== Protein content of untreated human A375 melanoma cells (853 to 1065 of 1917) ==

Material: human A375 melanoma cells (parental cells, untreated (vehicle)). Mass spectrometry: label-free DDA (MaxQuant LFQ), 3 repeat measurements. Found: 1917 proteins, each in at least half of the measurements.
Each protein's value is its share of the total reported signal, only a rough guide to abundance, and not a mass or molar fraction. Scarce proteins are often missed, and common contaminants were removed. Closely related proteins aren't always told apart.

• ATP5PB, ATP synthase peripheral stalk subunit b, mitochondrial [P24539] — 130 ppm
• CSTF2, Cleavage stimulation factor subunit 2 [P33240] — 130 ppm
• EIF3K, Eukaryotic translation initiation factor 3 subunit K [Q9UBQ5] — 130 ppm
• GLO1, Lactoylglutathione lyase [Q04760] — 130 ppm
• PSMD14, 26S proteasome non-ATPase regulatory subunit 14 [O00487] — 130 ppm
• EIF5, Eukaryotic translation initiation factor 5 [P55010] — 130 ppm
• CORO1B, Coronin-1B [Q9BR76] — 130 ppm
• CNN3, Calponin-3 [Q15417] — 130 ppm
• SERPINB6, Serpin B6 [P35237] — 130 ppm
• BRIX1, Ribosome biogenesis protein BRX1 homolog [Q8TDN6] — 130 ppm
• DNM2, Dynamin-2 [P50570] — 120 ppm
• TOMM40, Mitochondrial import receptor subunit TOM40 homolog [O96008] — 120 ppm
• SEPTIN11, Septin-11 [Q9NVA2] — 120 ppm
• HK1, Hexokinase-1 [P19367] — 120 ppm
• PSMB3, Proteasome subunit beta type-3 [P49720] — 120 ppm
• PFN2, Profilin-2 [P35080] — 120 ppm
• DDX19A/DDX19B, ATP-dependent RNA helicase DDX19A [Q9NUU7] — 120 ppm
• BZW1, eIF5-mimic protein 2 [Q7L1Q6] — 120 ppm
• API5, Apoptosis inhibitor 5 [Q9BZZ5] — 120 ppm
• SUGT1, Protein SGT1 homolog [Q9Y2Z0] — 120 ppm
• NAA15, N-alpha-acetyltransferase 15, NatA auxiliary subunit [Q9BXJ9] — 120 ppm
• CPSF6, Cleavage and polyadenylation specificity factor subunit 6 [Q16630] — 120 ppm
• MYO1C, Unconventional myosin-Ic [O00159] — 120 ppm
• BCCIP, BRCA2 and CDKN1A-interacting protein [Q9P287] — 120 ppm
• CCDC124, Coiled-coil domain-containing protein 124 [Q96CT7] — 120 ppm
• PAK2, Serine/threonine-protein kinase PAK 2 [Q13177] — 120 ppm
• RECQL, ATP-dependent DNA helicase Q1 [P46063] — 120 ppm
• ANP32B, Acidic leucine-rich nuclear phosphoprotein 32 family member B [Q92688] — 120 ppm
• IDH3B, Isocitrate dehydrogenase [NAD] subunit beta, mitochondrial [O43837] — 120 ppm
• NDUFAB1, Acyl carrier protein, mitochondrial [O14561] — 120 ppm
• SDHA, Succinate dehydrogenase [ubiquinone] flavoprotein subunit, mitochondrial [P31040] — 120 ppm
• RAB1B/RAB1C, Ras-related protein Rab-1B [Q9H0U4] — 120 ppm
• CTNND1, Catenin delta-1 [O60716] — 120 ppm
• ARPC1B, Actin-related protein 2/3 complex subunit 1B [O15143] — 110 ppm
• SURF4, Surfeit locus protein 4 [O15260] — 110 ppm
• COX6B1, Cytochrome c oxidase subunit 6B1 [P14854] — 110 ppm
• IARS2, Isoleucine--tRNA ligase, mitochondrial [Q9NSE4] — 110 ppm
• ADAR, Double-stranded RNA-specific adenosine deaminase [P55265] — 110 ppm
• CMPK1, UMP-CMP kinase [P30085] — 110 ppm
• DIAPH1, Protein diaphanous homolog 1 [O60610] — 110 ppm
• UFM1, Ubiquitin-fold modifier 1 [P61960] — 110 ppm
• VPS35, Vacuolar protein sorting-associated protein 35 [Q96QK1] — 110 ppm
• CYC1, Cytochrome c1, heme protein, mitochondrial [P08574] — 110 ppm
• GSTK1, Glutathione S-transferase kappa 1 [Q9Y2Q3] — 110 ppm
• TCOF1, Treacle protein [Q13428] — 110 ppm
• DAZAP1, DAZ-associated protein 1 [Q96EP5] — 110 ppm
• PCNP, PEST proteolytic signal-containing nuclear protein [Q8WW12] — 110 ppm
• MTREX, Exosome RNA helicase MTR4 [P42285] — 110 ppm
• FKBP2, Peptidyl-prolyl cis-trans isomerase FKBP2 [P26885] — 110 ppm
• MRI1, Methylthioribose-1-phosphate isomerase [Q9BV20] — 110 ppm
• ATXN2L, Ataxin-2-like protein [Q8WWM7] — 110 ppm
• ZNF207, BUB3-interacting and GLEBS motif-containing protein ZNF207 [O43670] — 110 ppm
• ACAA2, 3-ketoacyl-CoA thiolase, mitochondrial [P42765] — 110 ppm
• SNRPF, Small nuclear ribonucleoprotein F [P62306] — 110 ppm
• CSRP1, Cysteine and glycine-rich protein 1 [P21291] — 110 ppm
• GRHPR, Glyoxylate reductase/hydroxypyruvate reductase [Q9UBQ7] — 110 ppm
• GAR1, H/ACA ribonucleoprotein complex subunit 1 [Q9NY12] — 110 ppm
• BAX, Apoptosis regulator BAX [Q07812] — 110 ppm
• SEC61A1, Protein transport protein Sec61 subunit alpha isoform 1 [P61619] — 110 ppm
• SARNP, SAP domain-containing ribonucleoprotein [P82979] — 110 ppm
• PSMA3, Proteasome subunit alpha type-3 [P25788] — 110 ppm
• ESD, S-formylglutathione hydrolase [P10768] — 110 ppm
• PRKAR1A, cAMP-dependent protein kinase type I-alpha regulatory subunit [P10644] — 110 ppm
• CNBP, CCHC-type zinc finger nucleic acid binding protein [P62633] — 110 ppm
• GSS, Glutathione synthetase [P48637] — 110 ppm
• TPM2, Tropomyosin beta chain [P07951] — 110 ppm
• RPL29, Large ribosomal subunit protein eL29 [P47914] — 100 ppm
• MCTS1, Malignant T-cell-amplified sequence 1 [Q9ULC4] — 100 ppm
• MT-CO2, Cytochrome c oxidase subunit 2 [P00403] — 100 ppm
• SMARCC2, SWI/SNF complex subunit SMARCC2 [Q8TAQ2] — 100 ppm
• NAT10, RNA cytidine acetyltransferase [Q9H0A0] — 100 ppm
• MCM7, DNA replication licensing factor MCM7 [P33993] — 100 ppm
• EHD2, EH domain-containing protein 2 [Q9NZN4] — 100 ppm
• TES, Testin [Q9UGI8] — 100 ppm
• PABPN1/BCL2L2, Polyadenylate-binding protein 2 [Q86U42] — 100 ppm
• FKBP3, Peptidyl-prolyl cis-trans isomerase FKBP3 [Q00688] — 100 ppm
• SNRPB2, U2 small nuclear ribonucleoprotein B'' [P08579] — 100 ppm
• NMT1, Glycylpeptide N-tetradecanoyltransferase 1 [P30419] — 100 ppm
• RPA3, Replication protein A 14 kDa subunit [P35244] — 100 ppm
• MCM2, DNA replication licensing factor MCM2 [P49736] — 100 ppm
• ACP1, Low molecular weight phosphotyrosine protein phosphatase [P24666] — 100 ppm
• ZYX, Zyxin [Q15942] — 100 ppm
• VAPA, Vesicle-associated membrane protein-associated protein A [Q9P0L0] — 100 ppm
• NEDD8, Ubiquitin-like protein NEDD8 [Q15843] — 100 ppm
• GLG1, Golgi apparatus protein 1 [Q92896] — 100 ppm
• SMC4, Structural maintenance of chromosomes protein 4 [Q9NTJ3] — 100 ppm
• NOLC1, Nucleolar and coiled-body phosphoprotein 1 [Q14978] — 100 ppm
• PNN, Pinin [Q9H307] — 100 ppm
• DCTN1, Dynactin subunit 1 [Q14203] — 100 ppm
• CHCHD3, MICOS complex subunit MIC19 [Q9NX63] — 100 ppm
• HSBP1, Heat shock factor-binding protein 1 [O75506] — 100 ppm
• B2M, Beta-2-microglobulin [P61769] — 100 ppm
• UGGT1, UDP-glucose:glycoprotein glucosyltransferase 1 [Q9NYU2] — 100 ppm
• PRPS1, Ribose-phosphate pyrophosphokinase 1 [P60891] — 100 ppm
• CLINT1, Clathrin interactor 1 [Q14677] — 99 ppm
• SMC2, Structural maintenance of chromosomes protein 2 [O95347] — 98 ppm
• TMOD3, Tropomodulin-3 [Q9NYL9] — 98 ppm
• ACTL6A, Actin-like protein 6A [O96019] — 98 ppm
• SFXN3, Sideroflexin-3 [Q9BWM7] — 98 ppm
• SNRPG/SNRPGP15, Small nuclear ribonucleoprotein G [P62308] — 98 ppm
• NUP93, Nuclear pore complex protein Nup93 [Q8N1F7] — 97 ppm
• BCLAF1, Bcl-2-associated transcription factor 1 [Q9NYF8] — 97 ppm
• DPY30, Protein dpy-30 homolog [Q9C005] — 97 ppm
• DBN1, Drebrin [Q16643] — 97 ppm
• CARS1, Cysteine--tRNA ligase, cytoplasmic [P49589] — 97 ppm
• P4HA1, Prolyl 4-hydroxylase subunit alpha-1 [P13674] — 96 ppm
• BLMH, Bleomycin hydrolase [Q13867] — 96 ppm
• PRPF6, Pre-mRNA-processing factor 6 [O94906] — 96 ppm
• DDX47, Probable ATP-dependent RNA helicase DDX47 [Q9H0S4] — 95 ppm
• HLA-A, HLA class I histocompatibility antigen, A alpha chain [P04439] — 95 ppm
• NDUFS3, NADH dehydrogenase [ubiquinone] iron-sulfur protein 3, mitochondrial [O75489] — 95 ppm
• ALDH9A1, 4-trimethylaminobutyraldehyde dehydrogenase [P49189] — 95 ppm
• DIS3, Exosome complex exonuclease RRP44 [Q9Y2L1] — 95 ppm
• RPL35A, Large ribosomal subunit protein eL33 [P18077] — 95 ppm
• ALDH7A1, Alpha-aminoadipic semialdehyde dehydrogenase [P49419] — 95 ppm
• DSP, Desmoplakin [P15924] — 94 ppm
• EIF2B1, Translation initiation factor eIF2B subunit alpha [Q14232] — 93 ppm
• TBCB, Tubulin-folding cofactor B [Q99426] — 93 ppm
• LAMB1, Laminin subunit beta-1 [P07942] — 93 ppm
• CHCHD2/CHCHD2P9, Coiled-coil-helix-coiled-coil-helix domain-containing protein 2 [Q9Y6H1] — 93 ppm
• RBM14, RNA-binding protein 14 [Q96PK6] — 93 ppm
• ATXN10, Ataxin-10 [Q9UBB4] — 92 ppm
• FDPS, Farnesyl pyrophosphate synthase [P14324] — 92 ppm
• RPL22L1, Ribosomal protein eL22-like [Q6P5R6] — 92 ppm
• CTSC, Dipeptidyl peptidase 1 [P53634] — 92 ppm
• SON, Protein SON [P18583] — 91 ppm
• TMX1, Thioredoxin-related transmembrane protein 1 [Q9H3N1] — 91 ppm
• ATP5PF, ATP synthase peripheral stalk subunit F6, mitochondrial [P18859] — 91 ppm
• MKI67, Proliferation marker protein Ki-67 [P46013] — 91 ppm
• ADSL, Adenylosuccinate lyase [P30566] — 91 ppm
• PLOD1, Procollagen-lysine,2-oxoglutarate 5-dioxygenase 1 [Q02809] — 91 ppm
• TPR, Nucleoprotein TPR [P12270] — 91 ppm
• NAPA, Alpha-soluble NSF attachment protein [P54920] — 90 ppm
• DKC1, H/ACA ribonucleoprotein complex subunit DKC1 [O60832] — 90 ppm
• RBM12, RNA-binding protein 12 [Q9NTZ6] — 90 ppm
• CAT, Catalase [P04040] — 89 ppm
• MT2A/MT1X/MT1G, Metallothionein-2 [P02795] — 89 ppm
• TPD52, Tumor protein D52 [P55327] — 89 ppm
• SRSF9, Serine/arginine-rich splicing factor 9 [Q13242] — 89 ppm
• PRMT5, Protein arginine N-methyltransferase 5 [O14744] — 89 ppm
• CCAR2, Cell cycle and apoptosis regulator protein 2 [Q8N163] — 88 ppm
• PSPC1, Paraspeckle component 1 [Q8WXF1] — 88 ppm
• NHP2, H/ACA ribonucleoprotein complex subunit 2 [Q9NX24] — 88 ppm
• SEC23B, Protein transport protein Sec23B [Q15437] — 88 ppm
• ITPA, Inosine triphosphate pyrophosphatase [Q9BY32] — 88 ppm
• NUDT21, Cleavage and polyadenylation specificity factor subunit 5 [O43809] — 88 ppm
• ARPC3, Actin-related protein 2/3 complex subunit 3 [O15145] — 88 ppm
• SLC16A1, Monocarboxylate transporter 1 [P53985] — 87 ppm
• SNRPA1, U2 small nuclear ribonucleoprotein A' [P09661] — 87 ppm
• RBM4/RBM4B, RNA-binding protein 4 [Q9BWF3] — 87 ppm
• ARPC4, Actin-related protein 2/3 complex subunit 4 [P59998] — 86 ppm
• DNMT1, DNA (cytosine-5)-methyltransferase 1 [P26358] — 86 ppm
• AGPS, Alkyldihydroxyacetonephosphate synthase, peroxisomal [O00116] — 86 ppm
• MAP2K1, Dual specificity mitogen-activated protein kinase kinase 1 [Q02750] — 86 ppm
• IMUP, Immortalization up-regulated protein [Q9GZP8] — 86 ppm
• RBM25, RNA-binding protein 25 [P49756] — 85 ppm
• SLK, STE20-like serine/threonine-protein kinase [Q9H2G2] — 85 ppm
• FXR1, RNA-binding protein FXR1 [P51114] — 85 ppm
• ERP44, Endoplasmic reticulum resident protein 44 [Q9BS26] — 85 ppm
• TYMS, Thymidylate synthase [P04818] — 85 ppm
• NUP62, Nuclear pore glycoprotein p62 [P37198] — 85 ppm
• ABCF1, ATP-binding cassette sub-family F member 1 [Q8NE71] — 85 ppm
• EMD, Emerin [P50402] — 84 ppm
• SRP54, Signal recognition particle subunit SRP54 [P61011] — 84 ppm
• ACIN1, Apoptotic chromatin condensation inducer in the nucleus [Q9UKV3] — 84 ppm
• HMGA2, High mobility group protein HMGI-C [P52926] — 83 ppm
• PRRC2C, Protein PRRC2C [Q9Y520] — 83 ppm
• FARSA, Phenylalanine--tRNA ligase alpha subunit [Q9Y285] — 83 ppm
• UQCRB, Cytochrome b-c1 complex subunit 7 [P14927] — 83 ppm
• RTRAF, RNA transcription, translation and transport factor protein [Q9Y224] — 83 ppm
• NDUFS1, NADH-ubiquinone oxidoreductase 75 kDa subunit, mitochondrial [P28331] — 83 ppm
• EMG1, Ribosomal RNA small subunit methyltransferase NEP1 [Q92979] — 82 ppm
• GSR, Glutathione reductase, mitochondrial [P00390] — 82 ppm
• CHMP5, Charged multivesicular body protein 5 [Q9NZZ3] — 82 ppm
• MGST1, Microsomal glutathione S-transferase 1 [P10620] — 81 ppm
• BZW2, eIF5-mimic protein 1 [Q9Y6E2] — 81 ppm
• FARSB, Phenylalanine--tRNA ligase beta subunit [Q9NSD9] — 81 ppm
• SCAMP3, Secretory carrier-associated membrane protein 3 [O14828] — 80 ppm
• COPS2, COP9 signalosome complex subunit 2 [P61201] — 80 ppm
• ACSL3, Fatty acid CoA ligase Acsl3 [O95573] — 80 ppm
• PRPF4, U4/U6 small nuclear ribonucleoprotein Prp4 [O43172] — 80 ppm
• KPNA6, Importin subunit alpha-7 [O60684] — 79 ppm
• ECPAS, Proteasome adapter and scaffold protein ECM29 [Q5VYK3] — 79 ppm
• MARCKSL1, MARCKS-related protein [P49006] — 79 ppm
• CTBP2, C-terminal-binding protein 2 [P56545] — 79 ppm
• GLOD4, Glyoxalase domain-containing protein 4 [Q9HC38] — 79 ppm
• PSMD8, 26S proteasome non-ATPase regulatory subunit 8 [P48556] — 79 ppm
• POLR2B, DNA-directed RNA polymerase II subunit RPB2 [P30876] — 79 ppm
• VAMP3/VAMP2, Vesicle-associated membrane protein 3 [Q15836] — 79 ppm
• STT3A, Dolichyl-diphosphooligosaccharide--protein glycosyltransferase subunit STT3A [P46977] — 79 ppm
• ABHD10, Palmitoyl-protein thioesterase ABHD10, mitochondrial [Q9NUJ1] — 79 ppm
• ARL6IP5, PRA1 family protein 3 [O75915] — 79 ppm
• PGAM5, Serine/threonine-protein phosphatase PGAM5, mitochondrial [Q96HS1] — 79 ppm
• DNAJB11, DnaJ homolog subfamily B member 11 [Q9UBS4] — 78 ppm
• RAE1, mRNA export factor RAE1 [P78406] — 78 ppm
• TCEA1, Transcription elongation factor A protein 1 [P23193] — 78 ppm
• MSH2, DNA mismatch repair protein Msh2 [P43246] — 78 ppm
• IDH1, Isocitrate dehydrogenase [NADP] cytoplasmic [O75874] — 78 ppm
• ASPH, Aspartyl/asparaginyl beta-hydroxylase [Q12797] — 77 ppm
• DDX6, Probable ATP-dependent RNA helicase DDX6 [P26196] — 77 ppm
• MTA2, Metastasis-associated protein MTA2 [O94776] — 77 ppm
• IPO4, Importin-4 [Q8TEX9] — 77 ppm
• SRI, Sorcin [P30626] — 77 ppm
• PDCD6, Programmed cell death protein 6 [O75340] — 77 ppm
• RRP9, U3 small nucleolar RNA-interacting protein 2 [O43818] — 77 ppm
• MAT2B, Methionine adenosyltransferase 2 subunit beta [Q9NZL9] — 76 ppm
• ACY1, Aminoacylase-1 [Q03154] — 76 ppm
• TTLL12, Tubulin--tyrosine ligase-like protein 12 [Q14166] — 76 ppm
• GRAMD1C, Protein Aster-C [Q8IYS0] — 76 ppm
• RAD23A, UV excision repair protein RAD23 homolog A [P54725] — 75 ppm
• POLE3, DNA polymerase epsilon subunit 3 [Q9NRF9] — 75 ppm
• GIPC1, PDZ domain-containing protein GIPC1 [O14908] — 75 ppm
• UBA3, NEDD8-activating enzyme E1 catalytic subunit [Q8TBC4] — 75 ppm